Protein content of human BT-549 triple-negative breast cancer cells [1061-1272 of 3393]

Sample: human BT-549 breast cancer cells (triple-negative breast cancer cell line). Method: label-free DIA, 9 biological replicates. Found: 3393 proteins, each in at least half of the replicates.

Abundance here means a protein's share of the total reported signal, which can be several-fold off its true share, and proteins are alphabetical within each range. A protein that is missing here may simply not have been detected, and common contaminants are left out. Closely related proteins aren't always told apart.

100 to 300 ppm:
ATP-binding cassette sub-family E member 1 (ABCE1); Acyl-coenzyme A thioesterase 13 (ACOT13); Low molecular weight phosphotyrosine protein phosphatase (ACP1); Long-chain-fatty-acid--CoA ligase 4 (ACSL4); Disintegrin and metalloproteinase domain-containing protein 9 (ADAM9); Proteasomal ubiquitin receptor ADRM1 (ADRM1); Aminoacyl tRNA synthase complex-interacting multifunctional protein 2 (AIMP2); RAC-beta serine/threonine-protein kinase (AKT2); Aldehyde dehydrogenase family 3 member A2 (ALDH3A2); AP-2 complex subunit beta (AP2B1); AP-2 complex subunit sigma (AP2S1); Apolipoprotein E (APOE); ADP-ribosylation factor GTPase-activating protein 3 (ARFGAP3); Sarcoplasmic/endoplasmic reticulum calcium ATPase 2 (ATP2A2); ATP synthase F(1) complex subunit epsilon, mitochondrial (ATP5F1E/ATP5F1EP2); ATPase inhibitor, mitochondrial (ATP5IF1); ATP synthase F(0) complex subunit f, mitochondrial (ATP5MF); ATP synthase F(0) complex subunit k, mitochondrial (ATP5MK); BPTF-associated chromatin complex component 1 (BACC1); BAG family molecular chaperone regulator 2 (BAG2); Large proline-rich protein BAG6 (BAG6); Bcl-2-associated transcription factor 1 (BCLAF1).
Calpain-1 catalytic subunit (CAPN1); CDP-diacylglycerol--inositol 3-phosphatidyltransferase (CDIPT); Charged multivesicular body protein 2a (CHMP2A); ATP-dependent Clp protease proteolytic subunit, mitochondrial (CLPP); Putative lipid scramblase CLPTM1 (CLPTM1); Clustered mitochondria protein homolog (CLUH); UMP-CMP kinase (CMPK1); Collagen alpha-1(XV) chain (COL15A1); Coatomer subunit epsilon (COPE); Cytochrome c oxidase subunit 7C, mitochondrial (COX7C); Copine-1 (CPNE1); Cartilage-associated protein (CRTAP); Casein kinase I isoform alpha (CSNK1A1); CYFIP-related Rac1 interactor B (CYRIB); Dolichyl-diphosphooligosaccharide--protein glycosyltransferase subunit DAD1 (DAD1); DAZ-associated protein 1 (DAZAP1); Dynactin subunit 1 (DCTN1); ATP-dependent RNA helicase DDX39A (DDX39A); ATP-dependent RNA helicase DDX50 (DDX50); Probable ATP-dependent RNA helicase DDX6 (DDX6); Death-inducer obliterator 1 (DIDO1); H/ACA ribonucleoprotein complex subunit DKC1 (DKC1).
Dihydrolipoyllysine-residue succinyltransferase component of 2-oxoglutarate dehydrogenase complex, mitochondrial (DLST); DnaJ homolog subfamily B member 4 (DNAJB4); DnaJ homolog subfamily C member 11 (DNAJC11); DnaJ homolog subfamily C member 2 (DNAJC2); DnaJ homolog subfamily C member 9 (DNAJC9); Thymidylate kinase (DTYMK); Enoyl-CoA hydratase, mitochondrial (ECHS1); Endothelial differentiation-related factor 1 (EDF1); EH domain-containing protein 1 (EHD1); EH domain-containing protein 4 (EHD4); Eukaryotic translation initiation factor 1A, X-chromosomal (EIF1AX); Eukaryotic translation initiation factor 3 subunit A (EIF3A); Eukaryotic translation initiation factor 3 subunit C (EIF3C); Eukaryotic translation initiation factor 3 subunit E (EIF3E); Eukaryotic translation initiation factor 3 subunit L (EIF3L); Eukaryotic translation initiation factor 3 subunit M (EIF3M); Eukaryotic translation initiation factor 4E (EIF4E); Zinc phosphodiesterase ELAC protein 2 (ELAC2); Epoxide hydrolase 1 (EPHX1); ERO1-like protein alpha (ERO1A); Eukaryotic peptide chain release factor subunit 1 (ETF1); FAS-associated factor 2 (FAF2).
Protein FAM136A (FAM136A); Protein FAM162A (FAM162A); Flap endonuclease 1 (FEN1); Fermitin family homolog 2 (FERMT2); Peptidyl-prolyl cis-trans isomerase FKBP11 (FKBP11); Mannose-1-phosphate guanylyltransferase catalytic subunit beta (GMPPB); Bifunctional UDP-N-acetylglucosamine 2-epimerase/N-acetylmannosamine kinase (GNE); Retinoic acid-induced protein 3 (GPRC5A); Gelsolin (GSN); Glutathione reductase, mitochondrial (GSR); Histone H1.3 (H1-3); Histone deacetylase 1 (HDAC1); Probable E3 ubiquitin-protein ligase HERC4 (HERC4); Hydroxymethylglutaryl-CoA synthase, cytoplasmic (HMGCS1); Non-histone chromosomal protein HMG-14 (HMGN1); Heterogeneous nuclear ribonucleoprotein H2 (HNRNPH2); Hydroxysteroid dehydrogenase-like protein 2 (HSDL2); Heat shock 70 kDa protein 14 (HSPA14); 17S U2 SnRNP complex component HTATSF1 (HTATSF1); Isocitrate dehydrogenase [NADP], mitochondrial (IDH2); Protein jagunal homolog 1 (JAGN1); Jupiter microtubule associated homolog 1 (JPT1).
Jupiter microtubule associated homolog 2 (JPT2); Junction plakoglobin (JUP); Kinesin-like protein KIF2A (KIF2A); Kinesin light chain 1 (KLC1); Importin subunit alpha-5 (KPNA1); Importin subunit alpha-1 (KPNA2); Kinectin (KTN1); LIM domain and actin-binding protein 1 (LIMA1); Protein-lysine 6-oxidase (LOX); Lysyl oxidase homolog 2 (LOXL2); Alpha-2-macroglobulin receptor-associated protein (LRPAP1); U6 snRNA-associated Sm-like protein LSm6 (LSM6); Acyl-protein thioesterase 2 (LYPLA2); Cation-dependent mannose-6-phosphate receptor (M6PR); Dolichyl-diphosphooligosaccharide--protein glycosyltransferase subunit MAGT1 (MAGT1); Methionine--tRNA ligase, cytoplasmic (MARS1); Membrane-bound acylglycerophosphatidylinositol O-acyltransferase MBOAT7 (MBOAT7); Matrix metalloproteinase-14 (MMP14); Double-strand break repair protein MRE11 (MRE11); rRNA methyltransferase 3, mitochondrial (MRM3); Nuclear cap-binding protein subunit 1 (NCBP1); Nuclear cap-binding protein subunit 2 (NCBP2).
NADH dehydrogenase [ubiquinone] 1 alpha subcomplex subunit 5 (NDUFA5); NADH dehydrogenase [ubiquinone] 1 beta subcomplex subunit 7 (NDUFB7); NADH dehydrogenase [ubiquinone] iron-sulfur protein 3, mitochondrial (NDUFS3); NADH dehydrogenase [ubiquinone] iron-sulfur protein 7, mitochondrial (NDUFS7); Neudesin (NENF); H/ACA ribonucleoprotein complex subunit 2 (NHP2); Neurolysin, mitochondrial (NLN); BOS complex subunit NOMO1 (NOMO1); Nucleolar protein 56 (NOP56); GTPase NRas (NRAS); Vesicle-fusing ATPase (NSF); RNA cytosine C(5)-methyltransferase NSUN2 (NSUN2); NudC domain-containing protein 1 (NUDCD1); Cleavage and polyadenylation specificity factor subunit 5 (NUDT21); Nuclear RNA export factor 1 (NXF1); Nucleoredoxin (NXN); Protein O-GlcNAcase (OGA); tRNA N6-adenosine threonylcarbamoyltransferase (OSGEP); Deubiquitinase OTUD6B (OTUD6B); Serine/threonine-protein kinase PAK 2 (PAK2); 28 kDa heat- and acid-stable phosphoprotein (PDAP1); Phosphoribosylformylglycinamidine synthase (PFAS).
Prefoldin subunit 6 (PFDN6); 6-phosphogluconolactonase (PGLS); Phosphoacetylglucosamine mutase (PGM3); Peptidyl-prolyl cis-trans isomerase F, mitochondrial (PPIF); Serine/threonine-protein phosphatase PP1-beta catalytic subunit (PPP1CB); PRA1 family protein 2 (PRAF2); Protein arginine N-methyltransferase 1 (PRMT1); Protein arginine N-methyltransferase 5 (PRMT5); U4/U6 small nuclear ribonucleoprotein Prp3 (PRPF3); Proteasome subunit alpha type-2 (PSMA2); Proteasome subunit beta type-3 (PSMB3); 26S proteasome regulatory subunit 6B (PSMC4); 26S proteasome regulatory subunit 10B (PSMC6); 26S proteasome non-ATPase regulatory subunit 11 (PSMD11); Serine/threonine-protein phosphatase 2A activator (PTPA); Glutamine--tRNA ligase (QARS1); Ras-related protein Rab-9A (RAB9A); E3 SUMO-protein ligase RanBP2 (RANBP2); ATP-dependent DNA helicase Q1 (RECQL); GTP-binding protein Rheb (RHEB); Ribosome production factor 2 homolog (RPF2); Ribosomal protein eL42-like (RPL36AL).
Large ribosomal subunit protein eL38 (RPL38); Ras-related protein R-Ras2 (RRAS2); Ribosome biogenesis regulatory protein homolog (RRS1); RNA transcription, translation and transport factor protein (RTRAF); SUMO-activating enzyme subunit 1 (SAE1); Scaffold attachment factor B1 (SAFB); Scaffold attachment factor B2 (SAFB2); Secretory carrier-associated membrane protein 3 (SCAMP3); Serpin B6 (SERPINB6); Splicing factor 1 (SF1); Splicing factor 3A subunit 1 (SF3A1); Splicing factor 3A subunit 3 (SF3A3); Splicing factor 3B subunit 3 (SF3B3); Sideroflexin-1 (SFXN1); Sigma non-opioid intracellular receptor 1 (SIGMAR1); Signal-induced proliferation-associated protein 1 (SIPA1); Monocarboxylate transporter 1 (SLC16A1); Tricarboxylate transport protein, mitochondrial (SLC25A1); ADP/ATP translocase 3 (SLC25A6); Large neutral amino acids transporter small subunit 1 (SLC7A5); Stromal membrane-associated protein 2 (SMAP2); Structural maintenance of chromosomes protein 3 (SMC3).
U2 small nuclear ribonucleoprotein B'' (SNRPB2); Small nuclear ribonucleoprotein Sm D1 (SNRPD1); Putative small nuclear ribonucleoprotein G-like protein 15 (SNRPGP15/SNRPG); Sorting nexin-2 (SNX2); Sorting nexin-6 (SNX6); C-Jun-amino-terminal kinase-interacting protein 4 (SPAG9); Spondin-2 (SPON2); SPRY domain-containing protein 4 (SPRYD4); Spectrin alpha chain, non-erythrocytic 1 (SPTAN1); Spectrin beta chain, non-erythrocytic 1 (SPTBN1); Signal recognition particle receptor subunit beta (SRPRB); Signal transducer and activator of transcription 1-alpha/beta (STAT1); Metalloreductase STEAP3 (STEAP3); Dolichyl-diphosphooligosaccharide--protein glycosyltransferase subunit STT3B (STT3B); Syntaxin-7 (STX7); Synaptophysin-like protein 1 (SYPL1); Transducin beta-like protein 2 (TBL2); Transcription factor A, mitochondrial (TFAM); Nucleolysin TIAR (TIAL1); Transmembrane 9 superfamily member 2 (TM9SF2); Transmembrane emp24 domain-containing protein 5 (TMED5); Transmembrane emp24 domain-containing protein 9 (TMED9).
Thioredoxin-related transmembrane protein 1 (TMX1); 182 kDa tankyrase-1-binding protein (TNKS1BP1); Mitochondrial import receptor subunit TOM40 homolog (TOMM40); Elongation factor Ts, mitochondrial (TSFM); Splicing factor U2AF 35 kDa subunit (U2AF1); Ubiquitin-associated protein 2-like (UBAP2L); Ubiquitin-like protein 5 (UBL5); UTP--glucose-1-phosphate uridylyltransferase (UGP2); Ubiquitin carboxyl-terminal hydrolase 10 (USP10); Vacuolar protein sorting-associated protein VTA1 homolog (VTA1); Exportin-1 (XPO1); Exportin-T (XPOT); CAAX prenyl protease 1 homolog (ZMPSTE24); Zinc finger Ran-binding domain-containing protein 2 (ZRANB2).